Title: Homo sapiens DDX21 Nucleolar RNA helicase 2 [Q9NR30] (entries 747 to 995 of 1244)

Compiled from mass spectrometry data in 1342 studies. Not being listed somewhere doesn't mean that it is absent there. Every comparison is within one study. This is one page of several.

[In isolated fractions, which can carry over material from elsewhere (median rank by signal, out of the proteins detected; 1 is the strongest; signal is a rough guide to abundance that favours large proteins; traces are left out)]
U2OS cells, chromatin — no. 42 of 3600 (2 studies, 39 to 44)
fibroblasts, nucleus — no. 59 of 6600 (1 study)
Jurkat cells, nucleus — no. 37 of 1900 (1 study)
H1299 cells, nuclear inclusions — no. 53 of 3300 (1 study)
foreskin fibroblasts, nucleus — no. 62 of 4500 (1 study)
HCT116 cells, nucleus — no. 63 of 3100 (4 studies, 45 to 110)
HEK293T cells, polyG inclusions — no. 26 of 520 (1 study)
PNT2 cells, membranes — no. 71 of 3000 (1 study)
K562 cells, lysosomal insoluble fraction — no. 79 of 3600 (1 study)
HL-60 cells, nucleus — no. 56 of 1600 (2 studies, 12 to 100)
SU-DHL-5 cells, chromatin — no. 85 of 3400 (1 study)
naive pluripotent stem cells, chromatin — no. 110 of 5600 (1 study)
HEK293 cells, polysome fractions 11-20 — no. 75 of 2300 (1 study)
HEK293F cells, nucleus — no. 120 of 5100 (1 study)
HD-MB03 cells, nucleus — no. 81 of 2200 (1 study)
HEK293 cells, polysome fractions 9-10 — no. 100 of 2900 (1 study)
HEK293T cells, FUS droplets — no. 94 of 2400 (1 study)
BEAS-2B cells, nucleus — no. 120 of 3600 (1 study)
U2OS cells, nucleus — no. 110 of 2300 (2 studies, 44 to 180)
ARH-77 cells, cell surface — no. 120 of 2500 (1 study)
RPE1 cells, DNA-protein cross-links — no. 120 of 2200 (1 study)
colorectal cancer cell lines, culture medium — no. 170 of 4100 (1 study)
HEK293 cells, nucleus — no. 92 of 1200 (1 study)
HEK293 cells, nucleoplasm — no. 170 of 3700 (2 studies, 85 to 260)
Huh7 cells, polysomes (Homo sapiens with Poliovirus) — no. 90 of 990 (1 study)
iPSC-derived cardiac fibroblast matrix, decellularized extracellular matrix — no. 220 of 5700 (1 study)
Huh7 cells, polysomes (Homo sapiens with Zika virus) — no. 91 of 960 (1 study)
lung cancer cell lines, culture medium — no. 190 of 4100 (1 study)
MDA-MB-231 cells, nucleus — no. 200 of 4600 (1 study)
BV-173 cells, cell surface — no. 150 of 2500 (1 study)
Huh7 cells, polysomes — no. 93 of 990 (1 study)
breast cancer bone metastatic cells, Dact1 condensates — no. 98 of 1100 (1 study)
primary NK cells, extracellular vesicles — no. 120 of 1700 (1 study)
Huh7 cells, polysomes (Homo sapiens with Dengue virus) — no. 89 of 880 (1 study)
MOLM-13 cells, mitochondria — no. 150 of 2100 (1 study)
RS4;11 cells, cell surface — no. 170 of 2600 (1 study)
pancreatic cancer cell lines, culture medium — no. 220 of 4100 (1 study)
K562 cells, lysosomes — no. 210 of 3700 (1 study)
AMO-1 cells, cell surface — no. 180 of 2600 (3 studies, 150 to 250)
PC-3 cells, membranes — no. 240 of 4600 (1 study)
keratinocytes, integrin adhesion complexes — no. 140 of 1500 (1 study)
MM.1S cells, cell surface — no. 200 of 2900 (1 study)
HEK293 cells, exported nanoparticle-condensate complexes — no. 190 of 2500 (1 study)
MIA PaCa-2 cells, membranes — no. 200 of 2300 (1 study)
HEK293T cells, extracellular vesicles — no. 270 of 3400 (2 studies, 180 to 360)
cancer-associated fibroblasts, culture medium — no. 300 of 4100 (1 study)
L363 cells, cell surface — no. 260 of 3000 (1 study)
KOPN-8 cells, cell surface — no. 240 of 2100 (1 study)
coronary artery endothelial cells, nucleus — no. 180 of 1200 (1 study)
SEM cells, cell surface — no. 250 of 2400 (1 study)
KM12L4a cells, culture medium — no. 280 of 2700 (1 study)
BEL-1 cells, cell surface — no. 260 of 2300 (1 study)
REH cells, cell surface — no. 260 of 2300 (1 study)
virions (Zaire ebolavirus with Homo sapiens) — no. 310 of 3300 (1 study)
SupT1 cells, virions (Homo sapiens with Human immunodeficiency virus 1) — no. 110 of 370 (1 study)
fibroblasts, ribosomes — no. 110 of 400 (1 study)
HCT116 cells, cytoplasm — no. 320 of 3200 (1 study)
glioblastoma cells, mitochondria-associated membranes — no. 490 of 7500 (1 study)
HCT116 cells, membranes — no. 320 of 3100 (2 studies, 210 to 440)
EBV B lymphoblastoid cells, cell surface — no. 300 of 2700 (1 study)
KU812 cells, RNA-binding proteome — no. 220 of 1400 (1 study)
prostate cancer cells, culture medium — no. 380 of 3600 (2 studies, 220 to 520)
Caco-2 cells, membranes — no. 330 of 2600 (1 study)
IMR-90 cells, insoluble fraction — no. 560 of 7300 (1 study)
K562 cells, NP-40-soluble fraction — no. 500 of 5400 (1 study)
SUP-B15 cells, cell surface — no. 330 of 2300 (1 study)
A549 cells, nucleus — no. 270 of 1500 (1 study)
HEK293F cells, sucrose cushion pellet — no. 320 of 2000 (1 study)
SK-N-AS cells, plasma membrane — no. 470 of 4400 (1 study)
NGP cells, plasma membrane — no. 540 of 5500 (1 study)
RPE-1 cells, cell-derived extracellular matrix — no. 250 of 1200 (1 study)
U2OS cells, SDS-insoluble fraction — no. 230 of 1000 (1 study)
NCCIT cells, membranes — no. 430 of 3400 (1 study)
RPMI 8226 cells, cell surface — no. 410 of 2900 (2 studies, 400 to 420)
engineered vascular tissue, ECM-enriched extract (guanidine) — no. 670 of 7800 (1 study)
BLaER1 cells, chromatin — no. 530 of 4800 (1 study)
kidney organoids, extracellular matrix — no. 460 of 3500 (1 study)
REH cells, nucleus — no. 290 of 1400 (1 study)
16HBE14o- cells, microvesicles — no. 490 of 3800 (1 study)
HEK293 cells, soluble fraction — no. 530 of 4300 (1 study)
LAPC-4 cells, extracellular vesicles — no. 610 of 5600 (1 study)
Huh7 cells, cytoplasm — no. 620 of 5700 (1 study)
K562 cells, extracellular vesicles — no. 350 of 1700 (2 studies, 170 to 520)
iPSC-derived cortical neurons, insoluble fraction — no. 480 of 3200 (1 study)
HEK293 cells, mitochondria — no. 630 of 5600 (4 studies, 530 to 1300)
trophectoderm stem cells, nanovesicles — no. 390 of 2100 (1 study)
SH-SY5Y cells, cell surface — no. 420 of 2300 (1 study)
SH-SY5Y cells, extracellular neuromelanin-like granules — no. 380 of 1900 (1 study)
MIA PaCa-2 cells, culture medium — no. 470 of 2600 (2 studies, 390 to 550)
NCI-H358 cells in decellularized lung scaffold, extracellular matrix extract (Homo sapiens with Rattus norvegicus) — no. 510 of 3000 (1 study)
MCF-7 cells, extracellular vesicles — no. 440 of 2100 (1 study)
fibroblasts, organelles — no. 780 of 6700 (1 study)
pancreatic cancer cell lines, nucleus — no. 520 of 2800 (1 study)
U2OS cells, mitochondria — no. 470 of 2100 (1 study)
MIHA cells, extracellular vesicles — no. 440 of 1800 (1 study)
rhabdomyosarcoma cells, membranes — no. 700 of 4500 (1 study)
HCT116 cells, mitochondria — no. 550 of 2700 (1 study)
Jurkat cells, extracellular vesicles — no. 690 of 4100 (2 studies, 680 to 690)
MDS-L cells, nucleus — no. 530 of 2400 (1 study)
NCI-H358 tumoroids, extracellular matrix extract — no. 540 of 2500 (1 study)
TOM-1 cells, cell surface — no. 530 of 2300 (1 study)
kidney organoids, cellular fraction — no. 710 of 4100 (1 study)
brain microvascular endothelial cells, extracellular vesicles — no. 540 of 2200 (2 studies, 400 to 680)
metastatic melanoma tissue, extracellular vesicles — no. 900 of 6000 (1 study)
HAP1 cells, mitochondria — no. 620 of 2700 (1 study)
U937 cells, culture medium — no. 560 of 2100 (1 study)
HIPEC cells, extracellular vesicles (Homo sapiens with Human betaherpesvirus 5) — no. 600 of 2300 (1 study)
SK-N-BE(2)-C cells, plasma membrane — no. 890 of 4900 (1 study)
HBEC34-KT cells, culture medium — no. 920 of 5000 (1 study)
SH-SY5Y cells, plasma membrane — no. 880 of 4600 (1 study)
LNCaP cells, extracellular vesicles — no. 820 of 3800 (1 study)
HEK293 cells, cytosol — no. 820 of 3500 (1 study)
SHEP21N cells, membranes — no. 800 of 3200 (1 study)
HEK293T cells, lysosomes — no. 740 of 2700 (1 study)
HEK293T cells, mitochondria — no. 740 of 2700 (1 study)
pancreatic ductal adenocarcinoma cells, secretome — no. 800 of 3100 (1 study)
NLF cells, plasma membrane — no. 970 of 4300 (1 study)
MDA-MB-231 cells, culture medium — no. 780 of 2700 (1 study)
HEK293F cells, cytoplasm — no. 1200 of 5700 (1 study)
NBL-S cells, plasma membrane — no. 1200 of 4800 (1 study)
IMR-5 cells, plasma membrane — no. 1300 of 4500 (1 study)
neuroblastoma xenograft, plasma membrane — no. 1300 of 4400 (1 study)
SW480 cells, culture medium — no. 1500 of 5100 (1 study)
A549 cells, early endosomes (Homo sapiens with Influenza A virus) — no. 1900 of 7400 (1 study)

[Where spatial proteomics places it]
nucleus — U2OS cells, NCI-H1568 cells, NCI-H1975 cells, NCI-H2009 cells, NCI-H727 cells, Flp-In 293 cells, MRC-5 cells, iNeurons, CFBE41o- cells
nucleolus — HEK293 cells, U2OS cells, THP-1 cells, HCT116 cells

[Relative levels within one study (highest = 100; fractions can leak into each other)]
hCMEC/D3 cells crude membranes 100, hCMEC/D3 cells plasma membrane 75, HBMEC/ciB cells crude membranes 61, HBMEC/ciB cells plasma membrane 41
fractions of HEK293 cells: whole 100, cytosol 51, crude membranes 25, plasma membrane 8
HCC2157 cells 100, HCC1599 cells 74, MDA-MB-468 cells 67, BT-549 cells 62, down to HCC1937 cells 36
induced pluripotent stem cells 100, neural progenitor cells 33, cortical neurons 10
liver sinusoidal endothelial cells 100, hepatic stellate cells 43, Kupffer cells 39, hepatocytes 16
induced pluripotent stem cells 100, embryoid bodies 71, foreskin fibroblasts 38
embryonic stem cells 100, embryoid bodies 55, foreskin fibroblasts 47
embryonic stem cells 100, embryoid bodies 51, foreskin fibroblasts 44
RS4;11 cells cell surface 100, BV-173 cells cell surface 84, REH cells cell surface 80, SEM cells cell surface 70, down to TOM-1 cells cell surface 31
PLB-985 cells 100, KG-1 cells 86, SKM-1 cells 84, Kasumi-1 cells 79, down to MOLM-13 cells 43
RPMI-7951 cells 100, A375 cells 81, SH-4 cells 59, G-361 cells 41, down to SK-MEL-1 cells 33
KYSE-270 cells 100, SU.86.86 cells 76, TT cells 24, COR-L24 cells 17
embryonic stem cells 100, 2102Ep cells 61, foreskin fibroblasts 4
SK-BR-3 cells membranes 100, PNT2 cells membranes 71, Caco-2 cells membranes 30
induced pluripotent stem cells 100, iPSC-derived endothelial cells 20, HUVEC 16
fractions of trophectoderm stem cells: whole 100, nanovesicles 90
HuH-1 cells 100, HuH-6 cells 95, HLE cells 93, PH5CH hepatocytes 93, down to SNU-387 cells 23
BLM cells 100, K562 cells 80, SK-MEL-147 cells 78, NCI-H1975 cells 62, down to Jurkat cells 33
MIA PaCa-2 cells 100, Panc 10.05 cells 86, PANC-1 cells 79, SW1990 cells 73, down to AsPC-1 cells 39
K562 cells 100, LNCaP cells 62, HEK293 cells 54, A549 cells 48, down to GAMG cells 13
HuH-1 cells 100, PH5CM-LTb1 cells 100, PH5CH-LTm cells 95, Huh-6 cells 95, down to SNU-387 cells 23
GIN28 cells membranes 100, astrocytes membranes 86, GIN31 cells membranes 62, GIN8 cells membranes 39
PANC-1 cells 100, PANC-1 and stellate cell co-culture 93
PANC-1 cells 100, PANC-1 and stellate cell co-culture 100
ES-2 cells 100, A2780 cells 86, NIH:OVCAR-3 cells 81, OVSAHO cells 74, down to KURAMOCHI cells 17
fractions of HEK293T cells: microsomes 100, REEP5-positive ER membrane vesicles 50, whole 30
fractions of HEK293T cells: microsomes 100, SEC61b-positive ER membrane vesicles 43, whole 28
fractions of MDA-MB-231 cells: small extracellular vesicles 100, large extracellular vesicles 56, blebbisomes 48, motile vesicles 18

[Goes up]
CR-1-31-B (10 nM, 36 h) vs DMSO [human A375 melanoma cells]: 1.7× (n=4)
CR-1-31-B (10 nM, 36 h) vs DMSO [BRAF-inhibitor-resistant human A375R melanoma cells selected with PLX4032]: 1.5× (n=4)
EBV infection (2 days) vs uninfected [primary B cells isolated from human peripheral blood and cultured]: 3.6× (n=3)
EBV infection (4 days) vs uninfected [primary B cells isolated from human peripheral blood and cultured]: 2.9× (n=3)
EBV infection (7 days) vs uninfected [primary B cells isolated from human peripheral blood and cultured]: 2.2× (n=3)
EBV infection (14 days) vs uninfected [primary B cells isolated from human peripheral blood and cultured]: 1.3× (n=3)
50 µM morphine (24 h) vs untreated [extracellular vesicles released by primary human brain microvascular endothelial cells grown in culture]: 3× (n=3)
100 µM morphine (24 h) vs untreated [extracellular vesicles released by primary human brain microvascular endothelial cells grown in culture]: 2.8× (n=3)
triple-negative breast tumor vs matched adjacent non-tumor tissue [surgically resected breast tissue from patients with triple-negative breast cancer]: 2× (n=9)
TNFa-mix vs untreated [human Caco-2 cells]: 4× (n=6)
anti-CD3/CD28 activation (12 h) vs unstimulated [human CD4+ T cells isolated from peripheral blood]: 4.3× (n=3)
anti-CD3/CD28 activation with IL-2 (24 h) vs unstimulated [human CD8+ T cells isolated from peripheral blood]: 5.5× (n=3)
development group (neonates and infants) vs children and adults [brain microvessels isolated from post-mortem human cortex]: 2.7× (n=10)
7 h after BCR stimulation vs before stimulation [primary chronic lymphocytic leukemia B cells from peripheral blood of patients, cultured ex vivo]: 3× (n=6)
12 h after BCR stimulation vs before stimulation [primary chronic lymphocytic leukemia B cells from peripheral blood of patients, cultured ex vivo]: 2.3× (n=6)
24 h after BCR stimulation vs before stimulation [primary chronic lymphocytic leukemia B cells from peripheral blood of patients, cultured ex vivo]: 3.5× (n=6)
48 h after BCR stimulation vs before stimulation [primary chronic lymphocytic leukemia B cells from peripheral blood of patients, cultured ex vivo]: 13× (n=6)
96 h after BCR stimulation vs before stimulation [primary chronic lymphocytic leukemia B cells from peripheral blood of patients, cultured ex vivo]: 17× (n=6)
primary colorectal cancer tumour vs normal colon tissue [formalin-fixed paraffin-embedded tissue from colorectal cancer patients]: 2.3× (n=16)
colorectal cancer tumor vs adjacent normal tissue [colon tissue from colorectal cancer patients]: 2.9× (n=45)
colorectal cancer vs adenoma [colorectal carcinoma tissue vs colorectal adenoma tissue]: 1.6× (n=30)
colorectal adenocarcinoma vs matched benign colonic mucosa [colorectal adenocarcinoma tissue of colorectal cancer patients vs colonic mucosa of colorectal cancer patients]: 4× (n=15)
cysteine vs untreated [human cultured cells]: 1.5× (n=3)
toxic epidermal necrolysis vs healthy skin [pan-cytokeratin-positive keratinocytes laser-microdissected from FFPE skin biopsies of people]: 2.1× (n=5)
active eosinophilic esophagitis vs controls without active disease [esophageal biopsies from people]: 1.7× (n=15)
eosinophilic esophagitis vs healthy control [esophageal epithelial biopsies from adults]: 1.6× (n=10)
neoplastic parenchyma vs histologically healthy acinar parenchyma [microdissected parenchymal regions of pancreas from pancreatic ductal adenocarcinoma patients]: 2.9× (n=9)
STIL vs FOXJ1-negative epithelium [laser-microdissected epithelial cells from human fallopian tube lesions and high-grade serous carcinoma]: 1.6× (n=8)
invasive carcinoma vs FOXJ1-negative epithelium [laser-microdissected epithelial cells from human fallopian tube lesions and high-grade serous carcinoma]: 3× (n=6)
BRG1 knockout after 8 months vs early time point [human HCT116 colorectal cancer cells]: 1.3× (n=2)
HCMV infection (72 h) vs mock, in wild-type cells [human HFF-1 foreskin fibroblasts]: 2.7× (n=4)
HCMV infection (72 h) vs mock, in ZAP knockout cells [human HFF-1 foreskin fibroblasts]: 2.6× (n=4)
narciclasine (24 h) vs DMSO [human HMC3 microglial cells]: 1.5× (n=3)
poliovirus (3 h) vs mock [polysomes isolated from human Huh7 cells]: 2× (n=3)
poliovirus (4 h) vs mock [polysomes isolated from human Huh7 cells]: 2.4× (n=3)
iPSC 201B7 vs parental dermal fibroblasts [human induced pluripotent stem cells 201B7 vs human dermal fibroblasts HDF1388 in culture]: 6.2× (n=3)
lesional vs non-lesional skin of psoriasis patients [laser-microdissected inner epidermis (excluding stratum corneum) of human skin biopsies]: 2.3× (n=8)
lesional psoriasis skin vs healthy control skin [laser-microdissected inner epidermis (excluding stratum corneum) of human skin biopsies]: 2.5× (n=8)
JC polyomavirus infection (day 21) vs mock infection [small extracellular vesicles from the supernatant of human iPSC-derived astrocytes]: quantified only in JCPyV D21 (n=4)
JC polyomavirus infection (day 28) vs mock infection [small extracellular vesicles from the supernatant of human iPSC-derived astrocytes]: quantified only in JCPyV D28 (n=4)
passage 0 vs day 17 of differentiation [human induced pluripotent stem cells differentiated into keratinocytes in culture]: 1.5× (n=5)
chronic BRAF-inhibitor resistant vs parental, both DMSO-treated [human K029A melanoma cells]: 1.3× (n=3)
hepatocellular carcinoma tumor vs adjacent non-tumor tissue [liver tissue from patients with hepatocellular carcinoma]: 5.5× (n=124)
lymphocyte-rich hepatocellular carcinoma vs adjacent normal tissue [formalin-fixed paraffin-embedded liver tissue from patients with hepatocellular carcinoma]: 1.9× (n=13)
hepatocellular carcinoma tumor vs adjacent non-tumorous liver [immune cell-depleted cell pellets (tumor, hepatocyte and stromal cells) from liver tissue of patients with hepatocellular carcinoma]: 2.9× (n=29)
lung tumor vs normal tumor-adjacent tissue [lung tissue of non-small cell lung cancer patients]: 1.7× (n=25)
squamous cell carcinoma vs adenocarcinoma [early-stage non-small cell lung cancer tumours]: 1.3× (n=32)
large cell carcinoma vs adenocarcinoma [early-stage non-small cell lung cancer tumours]: 1.4× (n=22)
classical Hodgkin lymphoma cells vs germinal centre B cells [laser-microdissected cells from FFPE lymph node tissue of a patient with composite lymphoma]: 2.6× (n=4, technical repeats)
classical Hodgkin lymphoma cells vs small lymphocytic lymphoma cells [laser-microdissected cells from FFPE lymph node tissue of a patient with composite lymphoma]: 3.3× (n=4, technical repeats)
stimulation (anti-CD3/CD28, IL-12, IL-18, 18 h) vs IL-2 only [IL-2 expanded human MAIT cells isolated from blood and cultured]: 3.4× (n=4)
pancreatic ductal adenocarcinoma vs normal [formalin-fixed paraffin-embedded pancreas tissue from people]: 3.2× (n=9)
signet ring carcinoma cells vs non-cancerous epithelial cells [laser-microdissected cells from formalin-fixed prostate tissue of a patient with signet ring cell carcinoma]: 2.1× (n=3)
12 h after enzymatic dissociation vs undissociated monolayer [human induced pluripotent stem cell-derived retinal pigment epithelium monolayers]: 2.9× (n=3)
48 h after enzymatic dissociation vs undissociated monolayer [human induced pluripotent stem cell-derived retinal pigment epithelium monolayers]: 2.2× (n=3)
10 µM TBBPA vs DMSO (8 days) [in vitro differentiated human SGBS adipocytes]: 2.5× (n=4)
10 µM TCBPA vs DMSO (8 days) [in vitro differentiated human SGBS adipocytes]: 1.5× (n=4)
skin incision vs contralateral non-incised skin [skin biopsies of human volunteers]: 1.8× (n=21)
2 days after wounding vs 1 day after wounding [full-thickness skin biopsies from leg wounds of healthy older adults]: 2.2× (n=14)
7 days after wounding vs 1 day after wounding [full-thickness skin biopsies from leg wounds of healthy older adults]: 1.8× (n=14)
SW620 vs SW480 cells [human SW620 colorectal adenocarcinoma cells vs human SW480 colorectal adenocarcinoma cells]: 1.4× (n=3)
chronic vs acute stimulation at day 6 [in vitro stimulated primary human T cells]: 2.9× (n=3)
chronic vs acute stimulation at day 8 [in vitro stimulated primary human T cells]: 3.2× (n=3)
TNF plus cycloheximide (24 h) vs before treatment [culture supernatant of human THP-1 cells]: 2× (n=4)
32 °C vs 37 °C in non-silencing control cells [human U-2 OS osteosarcoma cells]: 1.7× (n=4)
32 °C vs 37 °C in CPSF6 knockdown cells [human U-2 OS osteosarcoma cells]: 1.6× (n=4)
TNF plus Smac mimetic plus IDN-6556 (7 h) vs untreated [culture supernatant of human U937 cells]: 3.1× (n=4)
TBXT-inhibiting DARPin D4 vs control DARPin E3_5, both with non-targeting sgRNA [human UM-Chor1 chordoma cells expressing Cas9]: 1.9× (n=3)

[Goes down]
6 Gy irradiation (48 h) vs untreated, in PBRM1 knockout cells [human 1BR3-hTERT immortalized fibroblasts]: 2× (n=2)
A922500 (DGAT1 inhibitor, 72 h) vs untreated [human A375 melanoma cells]: 1.6× (n=3)
gefitinib (48 h) vs untreated, both with control siRNA [human A431 epidermoid carcinoma cells]: 1.6× (n=3)
gefitinib (48 h) vs untreated, both with BCL6 siRNA [human A431 epidermoid carcinoma cells]: 1.4× (n=3)
COVID-19 patients vs healthy controls [high-abundance-protein-depleted serum from adult humans]: 2× (n=7)
paraquat (100 µM, 24 h) vs untreated [primary human brain microvascular endothelial cells]: 2× (n=3)
SARS-CoV-2 infection (24 h) vs mock [human Calu-3 cells]: 1.3× (n=3)
hESC-macrophage engraftment vs no macrophages, day 3 [engineered cardiac microtissues from human embryonic stem cell-derived cardiomyocytes and fibroblasts]: 1.7× (n=7)
hESC-macrophage engraftment vs no macrophages, day 14 [engineered cardiac microtissues from human embryonic stem cell-derived cardiomyocytes and fibroblasts]: 1.5× (n=9)
TWS119 (7 µmol/L) vs DMSO [chronically stimulated human primary CD8+ T cells expanded in culture]: 4.5× (n=3)
day 25 vs day 0 of differentiation [human cerebral organoids derived from stem cells]: 2× (n=4)
day 43 vs day 0 of differentiation [human cerebral organoids derived from stem cells]: 3× (n=4)
day 70 vs day 0 of differentiation [human cerebral organoids derived from stem cells]: 3.3× (n=4)
day 120 vs day 0 of differentiation [human cerebral organoids derived from stem cells]: 3.2× (n=4)
1% O2 vs 20% O2 for 7 days [primary human coronary artery endothelial cells cultured for 7 days]: 2× (n=5)
neurons vs neural progenitor cells [cortical neurons differentiated from human induced pluripotent stem cells vs neural progenitor cells differentiated from human induced pluripotent stem cells]: 2.7× (n=6)
cortical organoids (IDMA medium) vs undifferentiated iPSCs [10-week cortical organoids differentiated from human induced pluripotent stem cells vs human induced pluripotent stem cells (UCLiOO017-A-1 line)]: 13× (n=3)
cortical organoids (BrainPhys medium) vs undifferentiated iPSCs [10-week cortical organoids differentiated from human induced pluripotent stem cells vs human induced pluripotent stem cells (UCLiOO017-A-1 line)]: 17× (n=3)
LIN28B siRNA vs non-targeting control siRNA [human Daoy medulloblastoma cells]: 1.5× (n=3)
14 days of differentiation (PBS) vs undifferentiated [human neural stem cells differentiated in culture for 14 days vs human neural stem cells in culture]: 3.8× (n=3)
30 days of differentiation vs undifferentiated stem cells [human neocortex-derived neuroepithelial stem cell cultures]: 3.1× (n=3)
60 days of differentiation vs undifferentiated stem cells [human neocortex-derived neuroepithelial stem cell cultures]: 3.1× (n=3)
90 days of differentiation vs undifferentiated stem cells [human neocortex-derived neuroepithelial stem cell cultures]: 3.8× (n=3)
120 days of differentiation vs undifferentiated stem cells [human neocortex-derived neuroepithelial stem cell cultures]: 3.1× (n=2)
3D bioreactor vs 2D plate culture, exomeres [conditioned medium of human DiFi colorectal cancer cells]: quantified only in Exomere 2D (n=3)
menadione vs untreated [human DU145 prostate cancer cells]: 2× (n=4)
embryoid bodies vs iPSCs [embryoid bodies differentiated from human hi12 iPSCs vs human hi12 induced pluripotent stem cells]: 1.4× (n=3)